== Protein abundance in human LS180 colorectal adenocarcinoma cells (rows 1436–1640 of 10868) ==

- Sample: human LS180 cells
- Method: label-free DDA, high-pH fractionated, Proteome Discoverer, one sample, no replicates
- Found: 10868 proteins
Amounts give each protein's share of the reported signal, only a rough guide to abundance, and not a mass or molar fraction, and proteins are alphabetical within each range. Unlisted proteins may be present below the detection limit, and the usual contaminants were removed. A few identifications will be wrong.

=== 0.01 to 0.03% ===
- ACSF2 (Medium-chain acyl-CoA ligase ACSF2, mitochondrial) [Q96CM8]
- ADAM10 (Disintegrin and metalloproteinase domain-containing protein 10) [O14672]
- AK4 (Adenylate kinase 4, mitochondrial) [P27144]
- ANK3 (Ankyrin-3) [Q12955]
- AP1M2 (AP-1 complex subunit mu-2) [Q9Y6Q5]
- APRT (Adenine phosphoribosyltransferase) [P07741]
- AQR (RNA helicase aquarius) [O60306]
- ARF6 (ADP-ribosylation factor 6) [P62330]
- ARFIP1 (Arfaptin-1) [P53367]
- ARPC5 (Actin-related protein 2/3 complex subunit 5) [O15511]
- ASL (Argininosuccinate lyase) [P04424]
- ATP2B1 (Plasma membrane calcium-transporting ATPase 1) [P20020]
- ATP6V1B2 (V-type proton ATPase subunit B, brain isoform) [P21281]
- BCAT1 (Branched-chain-amino-acid aminotransferase, cytosolic) [P54687]
- BPTF (Nucleosome-remodeling factor subunit BPTF) [Q12830]
- BTAF1 (TATA-binding protein-associated factor 172) [O14981]
- BZW2 (eIF5-mimic protein 1) [Q9Y6E2]
- CARS2 (Probable cysteine--tRNA ligase, mitochondrial) [Q9HA77]
- CC2D1A (Coiled-coil and C2 domain-containing protein 1A) [Q6P1N0]
- CCDC22 (Coiled-coil domain-containing protein 22) [O60826]
- CDC40 (Pre-mRNA-processing factor 17) [O60508]
- CDK5RAP3 (CDK5 regulatory subunit-associated protein 3) [Q96JB5]
- CLTB (Clathrin light chain B) [P09497]
- COLGALT1 (Procollagen galactosyltransferase 1) [Q8NBJ5]
- CORO7 (Coronin-7) [P57737]
- CPT2 (Carnitine O-palmitoyltransferase 2, mitochondrial) [P23786]
- CTBP1 (C-terminal-binding protein 1) [Q13363]
- CTR9 (RNA polymerase-associated protein CTR9 homolog) [Q6PD62]
- CYP2S1 (Cytochrome P450 2S1) [Q96SQ9]
- CYRIB (CYFIP-related Rac1 interactor B) [Q9NUQ9]
- DDX54 (ATP-dependent RNA helicase DDX54) [Q8TDD1]
- DDX56 (Probable ATP-dependent RNA helicase DDX56) [Q9NY93]
- DGLUCY (D-glutamate cyclase, mitochondrial) [Q7Z3D6]
- DHCR7 (7-dehydrocholesterol reductase) [Q9UBM7]
- DHRS4 (Dehydrogenase/reductase SDR family member 4) [Q9BTZ2]
- DIABLO (Diablo IAP-binding mitochondrial protein) [Q9NR28]
- DIAPH2 (Protein diaphanous homolog 2) [O60879]
- DNAJA3 (DnaJ homolog subfamily A member 3, mitochondrial) [Q96EY1]
- DNAJC13 (DnaJ homolog subfamily C member 13) [O75165]
- DNTTIP2 (Deoxynucleotidyltransferase terminal-interacting protein 2) [Q5QJE6]
- EDF1 (Endothelial differentiation-related factor 1) [O60869]
- EFL1 (Elongation factor-like GTPase 1) [Q7Z2Z2]
- EGFR (Epidermal growth factor receptor) [P00533]
- EMC1 (ER membrane protein complex subunit 1) [Q8N766]
- EP400 (E1A-binding protein p400) [Q96L91]
- EXOC4 (Exocyst complex component 4) [Q96A65]
- FAM50A (Protein FAM50A) [Q14320]
- FAM76A (Protein FAM76A) [Q8TAV0]
- FAR1 (Fatty acyl-CoA reductase 1) [Q8WVX9]
- FKBP1A (Peptidyl-prolyl cis-trans isomerase FKBP1A) [P62942]
- FLOT1 (Flotillin-1) [O75955]
- FNBP1L (Formin-binding protein 1-like) [Q5T0N5]
- FOXRED1 (FAD-dependent oxidoreductase domain-containing protein 1) [Q96CU9]
- FTSJ3 (pre-rRNA 2'-O-ribose RNA methyltransferase FTSJ3) [Q8IY81]
- FXR2 (RNA-binding protein FXR2) [P51116]
- GBE1 (1,4-alpha-glucan-branching enzyme) [Q04446]
- GNAI3 (Guanine nucleotide-binding protein G(i) subunit alpha-3) [P08754]
- GNL1 (Guanine nucleotide-binding protein-like 1) [P36915]
- GNPDA1 (Glucosamine-6-phosphate deaminase 1) [P46926]
- GOLGA2 (Golgin subfamily A member 2) [Q08379]
- GORASP2 (Golgi reassembly-stacking protein 2) [Q9H8Y8]
- GPD1L (Glycerol-3-phosphate dehydrogenase 1-like protein) [Q8N335]
- GPT2 (Alanine aminotransferase 2) [Q8TD30]
- GRB2 (Growth factor receptor-bound protein 2) [P62993]
- GSPT1 (Eukaryotic peptide chain release factor GTP-binding subunit ERF3A) [P15170]
- GTF2F2 (General transcription factor IIF subunit 2) [P13984]
- GYS1 (Glycogen [starch] synthase, muscle) [P13807]
- HDAC2 (Histone deacetylase 2) [Q92769]
- HDHD5 (Haloacid dehalogenase-like hydrolase domain-containing 5) [Q9BXW7]
- HEXA (Beta-hexosaminidase subunit alpha) [P06865]
- HNRNPDL (Heterogeneous nuclear ribonucleoprotein D-like) [O14979]
- HNRNPH2 (Heterogeneous nuclear ribonucleoprotein H2) [P55795]
- HOOK1 (Protein Hook homolog 1) [Q9UJC3]
- HSD17B11 (Estradiol 17-beta-dehydrogenase 11) [Q8NBQ5]
- HTATSF1 (17S U2 SnRNP complex component HTATSF1) [O43719]
- HTT (Huntingtin) [P42858]
- IMPA1 (Inositol monophosphatase 1) [P29218]
- ISOC1 (Isochorismatase domain-containing protein 1) [Q96CN7]
- KDM3B (Lysine-specific demethylase 3B) [Q7LBC6]
- KIF15 (Kinesin-like protein KIF15) [Q9NS87]
- KIF2A (Kinesin-like protein KIF2A) [O00139]
- LACTB2 (Endoribonuclease LACTB2) [Q53H82]
- LANCL1 (Glutathione S-transferase LANCL1) [O43813]
- LIG3 (DNA ligase 3) [P49916]
- LSG1 (Large subunit GTPase 1 homolog) [Q9H089]
- LSM6 (U6 snRNA-associated Sm-like protein LSm6) [P62312]
- LSS (Lanosterol synthase) [P48449]
- LUZP1 (Leucine zipper protein 1) [Q86V48]
- LYPLA2 (Acyl-protein thioesterase 2) [O95372]
- MED1 (Mediator of RNA polymerase II transcription subunit 1) [Q15648]
- MESD (LRP chaperone MESD) [Q14696]
- MIPEP (Mitochondrial intermediate peptidase) [Q99797]
- MMUT (Methylmalonyl-CoA mutase, mitochondrial) [P22033]
- MPRIP (Myosin phosphatase Rho-interacting protein) [Q6WCQ1]
- MRI1 (Methylthioribose-1-phosphate isomerase) [Q9BV20]
- MRPL1 (Large ribosomal subunit protein uL1m) [Q9BYD6]
- MRPL13 (Large ribosomal subunit protein uL13m) [Q9BYD1]
- MRPL44 (Large ribosomal subunit protein mL44) [Q9H9J2]
- MRPS18A (Large ribosomal subunit protein mL66) [Q9NVS2]
- MRPS9 (Small ribosomal subunit protein uS9m) [P82933]
- MUC13 (Mucin-13) [Q9H3R2]
- MYDGF (Myeloid-derived growth factor) [Q969H8]
- NAE1 (NEDD8-activating enzyme E1 regulatory subunit) [Q13564]
- NCAPG (Condensin complex subunit 3) [Q9BPX3]
- NCOA5 (Nuclear receptor coactivator 5) [Q9HCD5]
- NCOR1 (Nuclear receptor corepressor 1) [O75376]
- NDUFA4 (Cytochrome c oxidase subunit NDUFA4) [O00483]
- NDUFAB1 (Acyl carrier protein, mitochondrial) [O14561]
- NDUFB10 (NADH dehydrogenase [ubiquinone] 1 beta subcomplex subunit 10) [O96000]
- NEMF (Ribosome quality control complex subunit NEMF) [O60524]
- NF1 (Neurofibromin) [P21359]
- NHLRC2 (NHL repeat-containing protein 2) [Q8NBF2]
- NIP7 (60S ribosome subunit biogenesis protein NIP7 homolog) [Q9Y221]
- NOP14 (Nucleolar protein 14) [P78316]
- NPC2 (NPC intracellular cholesterol transporter 2) [P61916]
- NSDHL (Sterol-4-alpha-carboxylate 3-dehydrogenase, decarboxylating) [Q15738]
- NT5E (5'-nucleotidase) [P21589]
- NUFIP2 (FMR1-interacting protein NUFIP2) [Q7Z417]
- NUP50 (Nuclear pore complex protein Nup50) [Q9UKX7]
- P4HA1 (Prolyl 4-hydroxylase subunit alpha-1) [P13674]
- PARP4 (Protein mono-ADP-ribosyltransferase PARP4) [Q9UKK3]
- PCBD1 (Pterin-4-alpha-carbinolamine dehydratase) [P61457]
- PCM1 (Pericentriolar material 1 protein) [Q15154]
- PDCD10 (Programmed cell death protein 10) [Q9BUL8]
- PDPR (Pyruvate dehydrogenase phosphatase regulatory subunit, mitochondrial) [Q8NCN5]
- PDS5B (Sister chromatid cohesion protein PDS5 homolog B) [Q9NTI5]
- PFDN2 (Prefoldin subunit 2) [Q9UHV9]
- PFKFB2 (6-phosphofructo-2-kinase/fructose-2,6-bisphosphatase 2) [O60825]
- PGM3 (Phosphoacetylglucosamine mutase) [O95394]
- PGRMC2 (Membrane-associated progesterone receptor component 2) [O15173]
- PKN2 (Serine/threonine-protein kinase N2) [Q16513]
- PKP4 (Plakophilin-4) [Q99569]
- POLD1 (DNA polymerase delta catalytic subunit) [P28340]
- PPP2R5D (Serine/threonine-protein phosphatase 2A 56 kDa regulatory subunit delta isoform) [Q14738]
- PPP6R3 (Serine/threonine-protein phosphatase 6 regulatory subunit 3) [Q5H9R7]
- PRP4K (Serine/threonine-protein kinase PRP4 homolog) [Q13523]
- PRPF3 (U4/U6 small nuclear ribonucleoprotein Prp3) [O43395]
- PRRC1 (Protein PRRC1) [Q96M27]
- PRRC2A (Protein PRRC2A) [P48634]
- PSMB8 (Proteasome subunit beta type-8) [P28062]
- PTPA (Serine/threonine-protein phosphatase 2A activator) [Q15257]
- PTPN1 (Tyrosine-protein phosphatase non-receptor type 1) [P18031]
- PUS1 (Pseudouridylate synthase 1 homolog) [Q9Y606]
- PUS7 (Pseudouridylate synthase 7 homolog) [Q96PZ0]
- PWP2 (Periodic tryptophan protein 2 homolog) [Q15269]
- PYM1 (Partner of Y14 and mago) [Q9BRP8]
- QDPR (Dihydropteridine reductase) [P09417]
- RAB10 (Ras-related protein Rab-10) [P61026]
- RAE1 (mRNA export factor RAE1) [P78406]
- RB1 (Retinoblastoma-associated protein) [P06400]
- RBM17 (Splicing factor 45) [Q96I25]
- REEP5 (Receptor expression-enhancing protein 5) [Q00765]
- RETSAT (All-trans-retinol 13,14-reductase) [Q6NUM9]
- RIF1 (Telomere-associated protein RIF1) [Q5UIP0]
- RNF20 (E3 ubiquitin-protein ligase BRE1A) [Q5VTR2]
- RNF40 (E3 ubiquitin-protein ligase BRE1B) [O75150]
- RPS27 (Small ribosomal subunit protein eS27) [P42677]
- RPS29 (Small ribosomal subunit protein uS14) [P62273]
- RPS6KA3 (Ribosomal protein S6 kinase alpha-3) [P51812]
- RRP9 (U3 small nucleolar RNA-interacting protein 2) [O43818]
- RUFY1 (RUN and FYVE domain-containing protein 1) [Q96T51]
- SAE1 (SUMO-activating enzyme subunit 1) [Q9UBE0]
- SEC24D (Protein transport protein Sec24D) [O94855]
- SH3BP1 (SH3 domain-binding protein 1) [Q9Y3L3]
- SLC1A5 (Neutral amino acid transporter B(0)) [Q15758]
- SLC7A5 (Large neutral amino acids transporter small subunit 1) [Q01650]
- SLIRP (SRA stem-loop-interacting RNA-binding protein, mitochondrial) [Q9GZT3]
- SMARCC1 (SWI/SNF complex subunit SMARCC1) [Q92922]
- SMARCE1 (SWI/SNF-related matrix-associated actin-dependent regulator of chromatin subfamily E member 1) [Q969G3]
- SNX5 (Sorting nexin-5) [Q9Y5X3]
- SPTLC1 (Serine palmitoyltransferase 1) [O15269]
- SRPRB (Signal recognition particle receptor subunit beta) [Q9Y5M8]
- STXBP3 (Syntaxin-binding protein 3) [O00186]
- SUGP2 (SURP and G-patch domain-containing protein 2) [Q8IX01]
- SUPV3L1 (ATP-dependent RNA helicase SUPV3L1, mitochondrial) [Q8IYB8]
- SURF4 (Surfeit locus protein 4) [O15260]
- TAF15 (TATA-binding protein-associated factor 2N) [Q92804]
- TARDBP (TAR DNA-binding protein 43) [Q13148]
- TBC1D15 (TBC1 domain family member 15) [Q8TC07]
- TBCB (Tubulin-folding cofactor B) [Q99426]
- TBL1XR1 (F-box-like/WD repeat-containing protein TBL1XR1) [Q9BZK7]
- THOC2 (THO complex subunit 2) [Q8NI27]
- TLN2 (Talin-2) [Q9Y4G6]
- TM9SF3 (Transmembrane 9 superfamily member 3) [Q9HD45]
- TMA7 (Translation machinery-associated protein 7) [Q9Y2S6]
- TMED2 (Transmembrane emp24 domain-containing protein 2) [Q15363]
- TMEM109 (Voltage-gated monoatomic cation channel TMEM109) [Q9BVC6]
- TMSB4X (Thymosin beta-4) [P62328]
- TPMT (Thiopurine S-methyltransferase) [P51580]
- TSPAN8 (Tetraspanin-8) [P19075]
- TTC1 (Tetratricopeptide repeat protein 1) [Q99614]
- TUBG1 (Tubulin gamma-1 chain) [P23258]
- TWF2 (Twinfilin-2) [Q6IBS0]
- TXLNA (Alpha-taxilin) [P40222]
- UBE3A (Ubiquitin-protein ligase E3A) [Q05086]
- UCHL5 (Ubiquitin carboxyl-terminal hydrolase isozyme L5) [Q9Y5K5]
- URB1 (Nucleolar pre-ribosomal-associated protein 1) [O60287]
- UTP14A (U3 small nucleolar RNA-associated protein 14 homolog A) [Q9BVJ6]
- VPS26A (Vacuolar protein sorting-associated protein 26A) [O75436]
- VTA1 (Vacuolar protein sorting-associated protein VTA1 homolog) [Q9NP79]
- WDR43 (WD repeat-containing protein 43) [Q15061]
- WDR46 (WD repeat-containing protein 46) [O15213]
- XPO5 (Exportin-5) [Q9HAV4]
- ZMPSTE24 (CAAX prenyl protease 1 homolog) [O75844]
- ZW10 (Centromere/kinetochore protein zw10 homolog) [O43264]